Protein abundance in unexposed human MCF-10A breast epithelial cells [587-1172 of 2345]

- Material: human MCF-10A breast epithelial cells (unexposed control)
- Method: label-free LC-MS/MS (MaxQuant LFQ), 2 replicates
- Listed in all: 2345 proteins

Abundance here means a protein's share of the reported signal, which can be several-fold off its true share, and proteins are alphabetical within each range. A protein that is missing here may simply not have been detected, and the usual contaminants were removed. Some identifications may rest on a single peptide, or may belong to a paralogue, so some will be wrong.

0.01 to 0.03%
- ACACA
- ACIN1
- ACOT7
- ACSL1
- ACTL6A
- ACTR1A
- ADAR
- ADK
- ADRM1
- AIFM1
- AIMP1
- AK1
- AK2
- AK4
- AKR1A1
- AKR1C3
- AKR1D1
- ALDH18A1
- ALDH1B1
- ALDH3A1
- ALDH9A1
- ALDOC
- ANP32E
- ANXA4
- AP2A1
- AP3B1
- APEH
- API5
- ARF4
- ARHGAP1
- ARPC5
- ATOX1
- ATP5F1C
- ATP5F1D
- ATP5PB
- ATP6V1A
- ATP6V1B2
- ATXN2L
- B4DWS9, cDNA FLJ57640, highly similar to Serpin B5
- B7ZLF8, Uncharacterized protein
- BANF1
- BASP1
- BCCIP
- BLVRA
- BPNT1
- BRIX1
- BSG
- BUB3
- BZW2
- CAB39
- CALM1
- CALU
- CANX
- CAPRIN1
- CAPZA2
- CAV1
- CBX3
- CCAR1
- CCAR2
- CD44
- CDC37
- CDC42
- CDK1
- CHMP4B
- CKAP4
- CLUH
- CMBL
- CMPK1
- CNDP2
- COPS3
- COPS4
- COPS5
- COX17
- COX5A
- CPSF6
- CRYBG1
- CRYZ
- CSDE1
- CSNK2A1/CSNK2A3
- CSNK2B
- CTNNB1
- CTNND1
- CTPS1
- CTSC
- CUL4B
- CYCS
- CYRIB
- DBNL
- DCTN1
- DCTN2
- DDT/DDTL
- DDX17
- DDX18
- DDX19A
- DDX46
- DDX6
- DEK
- DIAPH1
- DKC1
- DLAT
- DLST
- DNAJA1
- DNAJA2
- DNAJB1
- DNAJC8
- DNPH1
- DPP3
- DYNC1LI2
- EBNA1BP2
- ECPAS
- EEF1E1
- EHD1
- EHD2
- EHD4
- EIF1AX/EIF1AY
- EIF2A
- EIF3D
- EIF3E
- EIF3G
- EIF3J
- EIF3M
- EIF4E
- EIF5
- EPPK1
- EPS8L2
- ERO1A
- ERP44
- ETHE1
- FAH
- FAM120A
- FARSA
- FARSB
- FAU
- FBL
- FGFBP1
- FUBP3
- G3BP2
- GEMIN5
- GFPT1
- GFUS
- GLOD4
- GLUL
- GNAI3
- GNL3
- GPD2
- GRPEL1
- GSPT2
- GSS
- GTF2I
- GTPBP4
- GUK1
- H1-2/H1-4/H1-3
- H2AZ2/H2AZ1
- H2BC26
- HADH
- HDAC1
- HMGA1
- HNRNPH3
- HNRNPR
- HNRNPUL2
- HPRT1
- HSP90AB2P
- HTRA1
- HUWE1
- IARS2
- IDE
- IDH3A
- IDI1
- IFI16
- IMMT
- IPO4
- ITGB1
- KPNA1
- KPNA3
- LAD1
- LMAN1
- LMNB2
- LRRC47
- LRRFIP1
- LUC7L2
- LYPLA1
- MAP2K1
- MAPK1
- MARCKS
- MAT2B
- MCM2
- MCM3
- MCM4
- MCM5
- MCM6
- MCM7
- MCTS1
- ME2
- METAP2
- MTA2
- MTPN
- MYBBP1A
- MYH10
- MYO3A
- MYOF
- NAA15
- NAE1
- NANS
- NARS1
- NAXE
- NDUFS1
- NDUFS3
- NHERF1
- NIBAN2
- NIT2
- NOP56
- NOP58
- NSUN2
- NUDT21
- NUDT5
- NUP155
- NUP50
- NUP85
- NUP93
- ODAD4
- OGDH
- OTUB1
- OXCT1
- OXSR1
- PABPC4
- PAFAH1B1
- PAFAH1B2
- PARP1
- PCNP
- PDAP1
- PDCD5
- PDHA1
- PDHB
- PDLIM1
- PDLIM5
- PDXK
- PFAS
- PFDN2
- PFDN5
- PFDN6
- PGM2
- PGM3
- PITPNB
- PKP3
- PLOD2
- PPID
- PPIF
- PPM1B/PPM1A
- PPM1G
- PPP1CA
- PPP1R12A
- PPP2CA
- PPP5C
- PRDX4
- PREP
- PRKCSH
- PRKDC
- PRMT5
- PRPS2
- PSMB1
- PSMB2
- PSMB3
- PSMB7
- PSMD14
- PSMD4
- PSMD8
- PSME3
- PXN
- PYCR2
- PYGL
- QARS1
- RAB11B/RAB11A
- RAB3GAP2
- RAB5C
- RAB6A/RAB6D/RAB6B
- RAB7A
- RABGGTA
- RAC1/RAC3
- RALY
- RBM3
- RBM39
- RCC2
- RDX
- RECQL
- RHOA
- RO60
- RPA1
- RPL38
- RPS6KA1
- RRBP1
- RRM1
- RTRAF
- RTTN
- S100A13
- S100A14
- SAE1
- SAFB2
- SAR1A/SAR1B
- SARNP
- SCP2
- SDCBP
- SDHB
- SEC14L2
- SEC23A
- SEC23B
- SEC24C
- SERPINB6
- SF1
- SF3A1
- SF3A3
- SF3B1
- SFRP1
- SGTA
- SLC25A3
- SLC25A5
- SLC7A5
- SLIRP
- SLK
- SMC3
- SMS
- SNCG
- SNRNP70
- SNRPA1
- SNRPD3
- SNRPG/SNRPGP15
- SNU13
- SNX2
- SNX3
- SNX5
- SON
- SORD
- SQOR
- SRI
- SRP68
- SRP9
- SRRT
- SRSF2
- SRSF7
- SSBP1
- STAT3
- STAU1
- STK24
- STOM
- STOML2
- SUCLG2
- SUGT1
- TARDBP
- TBL3
- TCERG1
- TES
- TFRC
- THOP1
- THRAP3
- TJP2
- TMA7B/TMA7
- TMED10
- TMPO
- TMX3
- TNPO1
- TOP1
- TRA2B
- TSN
- TTLL12
- TUBB2A/TUBB2B
- TUBB3
- TUBB6
- TUBB8/TUBB8B
- TWF1
- TXNDC17
- TXNL1
- TXNRD1
- U2AF1/U2AF1L4
- UBA2
- UBE2D3/UBE2D2
- UBE2L3/UBE2L5
- UBE2V1
- UBR4
- UCHL3
- UCHL5
- UGGT1
- UMPS
- UPF1
- USO1
- USP14
- USP5
- VASP
- VPS26A
- VTA1
- WDR18
- WDR77
- XPOT
- XRN2
- YTHDF2
- YWHAH
- ZNF207
- ZNF598

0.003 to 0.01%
- AASDHPPT
- ACADM
- ACP1
- ACSS2
- ACY1
- ADI1
- AIMP2
- AKR7A2
- ALDH3A2
- ANXA7
- AP2M1
- APOBEC3C
- ATL3
- ATP1B3
- ATP2A2/ATP2A3
- ATP5F1EP2/ATP5F1E
- ATP5PD
- ATP5PF
- ATP6V1H
- B2M
- BLMH
- BOP1
- BROX
- C3
- CAMK2D
- CARM1
- CD59
- CDV3
- CHCHD2/CHCHD2P9
- CHCHD3
- CHORDC1
- CLASP1
- CLINT1
- COL17A1
- COLGALT1
- COPE
- COPS2
- COPZ1
- COX2
- COX6B1
- COX7A2
- CPSF7
- CREG1
- CTBP1
- CTBP2
- CTSZ
- CUL4A
- CYC1
- DBI
- DBN1
- DCTPP1
- DDOST
- DDX27
- DNM2
- DRG1
- ECI1
- EEA1
- ELAC2
- ELP1
- FDFT1
- FEN1
- FERMT2
- FKBP3
- FLII
- GALE
- GBE1
- GCLC
- GLS
- GNB2/GNB4
- GNPDA1
- GRHPR
- GSR
- HCFC1
- HEATR1
- HEBP2
- HMGCS1
- HNRNPUL1
- HSBP1
- IGF2BP2
- IGF2BP3
- ITGA3
- KNS2
- LGALS3
- LGALS3BP
- LIMA1
- LONP1
- LRBA
- LRRC59
- LYPLA2
- MAGOH
- MPST
- MRPL46
- MRPS9
- MRTO4
- MTCH2
- MTHFD2
- MVD
- NAA10/NAA11
- NAA50
- NAT10
- NCKAP1
- NDRG1
- NEDD8
- NMT1
- NOP16
- NOP2
- NTPCR
- NUP98
- PAPSS1
- PARG
- PC
- PDCD10
- PES1
- PFDN1
- PGAM5
- PGLS
- PITRM1
- PLOD1
- PMM2
- PMPCB
- PNN
- PNPT1
- PPIH
- PPL
- PPME1
- PPP2R2A
- PPP6C
- PRPF40A
- PSMD10
- PSMD5
- PSPC1
- PTPA
- RAB2A
- RAD50
- RAE1
- RAP1GDS1
- RBM8A
- RCN1
- RPL3L
- RPN2
- RRP12
- RRS1
- S100A4
- S100P
- SAP18
- SARS1
- SBDS
- SEC13
- SEC24B
- SF3A2
- SH3GL1
- SLC16A3
- SMC1A
- SMC4
- SNRPA
- SNRPB2
- SNRPC
- SNX1
- SNX12
- SQSTM1
- SRPK1
- SRRM1
- SRSF11
- STAT1
- TAF15
- TBL1XR1
- TCEA1/TCEA2
- TIMM13
- TIPRL
- TNS4
- TOMM22
- TOMM34
- TPD52
- TPP2
- TRMT112
- TSPO
- TWF2
- TXNDC12
- UBA6
- UBE2I
- UBE2M
- UBE2V2
- UFM1
- UQCRFS1/UQCRFS1P1
- USP7
- VAMP3/VAMP2
- VPS29
- VPS4B
- WDR12
- XPO7